## LOC100777389 – NADH dehydrogenase [ubiquinone] flavoprotein 1, mitochondrial, Glycine max [I1JB64]

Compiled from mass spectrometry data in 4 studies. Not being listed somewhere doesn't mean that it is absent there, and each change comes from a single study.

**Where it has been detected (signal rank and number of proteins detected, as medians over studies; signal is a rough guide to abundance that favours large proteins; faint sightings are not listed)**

• root; #350 of 5500 (1 study)
• radicle; #580 of 3100 (1 study)
• leaf; #1800 of 7200 (1 study)
• alternative protein food; #1500 of 4300 (1 study)